**Mus musculus Small cell adhesion glycoprotein (Smagp)**

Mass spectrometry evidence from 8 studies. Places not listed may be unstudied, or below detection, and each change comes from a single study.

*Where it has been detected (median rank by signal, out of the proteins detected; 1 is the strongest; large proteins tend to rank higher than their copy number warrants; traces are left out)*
* lung: rank 3500 of 6100 (2 studies, 3300 to 3700)
* intestinal epithelial cells: rank 4700 of 7300 (1 study)

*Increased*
* 4 weeks vs 1 week of age, in kidney of C57BL/6J mice: 2.2x (n=10)
* cold (5 °C) vs thermoneutral (30 °C), 3 weeks, in liver of male C57BL/6J mice: 1.9x (n=8)
* 4 weeks vs 1 week of age, in spleen of C57BL/6J mice: 3.6x (n=10)

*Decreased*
* 24 h 2D culture of primary hepatocytes vs whole liver, in primary hepatocytes isolated from liver of adult male C57BL/6NTac mice and 2D-cultured vs liver of adult male C57BL/6NTac mice: 3x (n=8)

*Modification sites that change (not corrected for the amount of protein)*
* S86 phosphorylation (Q99KC7): long-acting glucagon analogue vs vehicle, chow diet, in liver of mice: 1.7x higher (n=4)
* T15 O-GalNAc glycosylation (Q99KC7): Galnt3 knockout vs wild type, in submandibular gland of six-month-old female mice: 2.3x lower (n=2)
* T15 O-GalNAc glycosylation (Q99KC7): Galnt3 knockout vs wild type, in submandibular gland of six-month-old male mice: 2.2x lower (n=2)
* T24 O-GalNAc glycosylation (Q99KC7): Galnt3 knockout vs wild type, in submandibular gland of six-month-old female mice: 1.4x lower (n=2)
* T24 O-GalNAc glycosylation (Q99KC7): Galnt3 knockout vs wild type, in submandibular gland of six-month-old male mice: 2.2x lower (n=2)
* T7 O-GalNAc glycosylation (Q99KC7): Galnt3 knockout vs wild type, in submandibular gland of six-month-old female mice: 1.8x higher (n=2)